== SCO0498, L-lysine N6-monooxygenase MbtG in Streptomyces coelicolor ==

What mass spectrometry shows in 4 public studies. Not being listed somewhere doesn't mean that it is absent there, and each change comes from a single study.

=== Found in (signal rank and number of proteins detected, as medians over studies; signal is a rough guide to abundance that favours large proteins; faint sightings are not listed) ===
* cultured cells; #840 of 1800 (4 studies, 550 to 1100)

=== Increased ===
* mycelium of Streptomyces coelicolor M1152 from batch fermentations | 65 h vs 33 h after inoculation (after vs before phosphate depletion) | 5x (n=3)

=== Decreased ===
* mycelium of Streptomyces coelicolor M145 from batch fermentations | 41 h vs 29 h after inoculation (after vs before phosphate depletion) | 2.2x (n=3)
* Streptomyces coelicolor colonies grown on SFM agar | strain 2H1A vs wild type | 2.1x (n=3)
* Streptomyces coelicolor colonies grown on SFM agar | strain 2H1I vs wild type | 1.6x (n=3)
* Streptomyces coelicolor colonies grown on SFM agar | strain 8H1B vs wild type | 2.8x (n=3)
* Streptomyces coelicolor colonies grown on SFM agar | strain 9H1A vs wild type | 2x (n=3)
* Streptomyces coelicolor colonies grown on SFM agar | strain 9H1B vs wild type | 2.3x (n=3)